**Gallus gallus ARSK – Arylsulfatase K**

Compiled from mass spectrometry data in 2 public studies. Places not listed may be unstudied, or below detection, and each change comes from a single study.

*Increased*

* day 15 vs day 1 of chondrogenic culture, in chondrogenic micromass cultures from chicken embryonic limb bud chondroprogenitor cells: 3.7x (n=3)
* day 6 vs day 1 of chondrogenic culture, in chondrogenic micromass cultures from chicken embryonic limb bud chondroprogenitor cells: 4.7x (n=3)

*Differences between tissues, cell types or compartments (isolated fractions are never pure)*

* migrasomes (collagen) vs cell body, in Gallus gallus embryo cells: 3.3x higher (n=3)
* migrasomes (trypsin) vs cell body, in Gallus gallus embryo cells: 3.7x higher (n=2)